Arabidopsis thaliana RAF1.2 – Rubisco accumulation factor 1.2, chloroplastic

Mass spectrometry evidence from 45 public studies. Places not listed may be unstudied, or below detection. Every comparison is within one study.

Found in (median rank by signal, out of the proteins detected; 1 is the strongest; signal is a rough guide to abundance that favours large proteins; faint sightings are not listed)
- rosette	rank 660 of 3100 (4 studies, 440 to 870)
- seedling	rank 840 of 3800 (19 studies, middle half 720 to 1200)
- shoot	rank 970 of 4400 (5 studies, 690 to 1300)
- seedling (Arabidopsis thaliana with Actinacidiphila cocklensis)	rank 820 of 2400 (1 study)
- seedling (Arabidopsis thaliana with Actinacidiphila bryophytorum)	rank 820 of 2400 (1 study)
- leaf	rank 920 of 2900 (10 studies, middle half 710 to 1100)
- whole plant	rank 1400 of 4600 (5 studies, 990 to 3900)
- leaf epidermis (Arabidopsis thaliana with Fusarium graminearum)	rank 1300 of 3600 (1 study)
- leaf epidermis	rank 1700 of 3700 (1 study)

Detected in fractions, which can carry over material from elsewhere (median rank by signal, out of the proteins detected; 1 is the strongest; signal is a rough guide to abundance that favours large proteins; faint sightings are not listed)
- leaf, ammonium sulfate fraction	rank 340 of 1300 (1 study)

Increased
- leaves of hydroponically grown Arabidopsis thaliana Col-0 wild-type plants; cold (5 °C, 7 days) at low light vs 20 °C at standard light, both with dexamethasone: 2.2x
- seeds of Arabidopsis thaliana Col-0; 72 h vs 48 h after imbibition: 4.3x (n=3)
- seedlings of Arabidopsis thaliana Col-0; clpc1 mutant vs wild type: 2.4x (n=3)
- seedlings of Arabidopsis thaliana Col-0; gun1-101 clpc1 double mutant (20 days) vs wild type (11 days): 1.8x (n=3)
- whole seedlings of Arabidopsis thaliana Col-0 grown 3 days in the dark; 24 h white light vs 0 h (etiolated): 2.5x (n=3)
- whole seedlings of Arabidopsis thaliana Col-0 grown 3 days in the dark; 48 h white light vs 0 h (etiolated): 3.7x (n=3)
- whole seedlings of Arabidopsis thaliana Col-0 grown 3 days in the dark; 72 h white light vs 0 h (etiolated): 5.8x (n=3)
- whole seedlings of Arabidopsis thaliana Col-0 grown 3 days in the dark; 96 h white light vs 0 h (etiolated): 5.1x (n=3)

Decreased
- rosette leaves of hydroponically grown Arabidopsis thaliana Col-0 plants; iron deficiency vs control: 2.4x (n=4)
- rosette leaves of hydroponically grown Arabidopsis thaliana Col-0 plants; simultaneous copper and iron deficiency vs control: 2.7x (n=4)
- seedlings of Arabidopsis thaliana Col-0; 150 mM NaCl for 2 days vs untreated, in Col-0: 2.1x (n=3)
- seedlings of Arabidopsis thaliana bes1-D mutant; 150 mM NaCl for 2 days vs untreated, in bes1-D: 2.5x (n=3)
- 6-day-old Arabidopsis thaliana Col-0 seedlings; lincomycin vs untreated, in Col-0: 7.1x (n=3)
- 6-day-old Arabidopsis thaliana gun1-102 mutant seedlings; lincomycin vs untreated, in gun1-102 mutant: 6x (n=3)
- Arabidopsis thaliana Col-0 plants; nitrogen starvation vs control with nitrogen: 3.6x (n=4)
- Arabidopsis thaliana plants; carbon starvation vs control with carbon, in atg5 knockout: 1.8x (n=4)
- Arabidopsis thaliana plants; nitrogen starvation vs control with nitrogen, in atg5 knockout: 5.5x (n=4)
- Arabidopsis thaliana plants; carbon starvation vs control with carbon, in atg7 knockout: 1.7x (n=4); this study has 3 more such comparisons